**Lipoprotein (SAUSA300_0437) in Staphylococcus aureus**

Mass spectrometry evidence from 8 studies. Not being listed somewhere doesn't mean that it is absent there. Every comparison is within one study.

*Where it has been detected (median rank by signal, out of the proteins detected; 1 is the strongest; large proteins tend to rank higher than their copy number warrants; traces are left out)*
• cultured cells — #380 of 1400 (6 studies, 120 to 990)

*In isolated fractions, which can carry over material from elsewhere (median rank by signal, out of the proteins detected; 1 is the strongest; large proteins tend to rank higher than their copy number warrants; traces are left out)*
• cultured cells, culture medium — #150 of 950 (2 studies, 140 to 160)
• cultured cells, cell surface — #120 of 560 (1 study)

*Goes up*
• Staphylococcus aureus USA300 LAC wild-type cells grown in TSB | 500 µM 2,2-dipyridyl (6 h) vs untreated | 1.5-fold (n=3)
• Staphylococcus aureus USA300 JE2 cultures in BHI broth | cefazolin (16 µg/mL) vs untreated | 1.9-fold (n=3)
• Staphylococcus aureus JE2 (MRSA) cultures grown on agar | growth on bovine serum vs growth on BHI | 4.2-fold (n=5)
• Staphylococcus aureus JE2 (MRSA) cultures grown on agar | growth in milk vs growth on BHI | 9.6-fold (n=5)
• Staphylococcus aureus JE2 (MRSA) cultures grown on agar | growth in milk vs growth on bovine serum | 2.3-fold (n=5)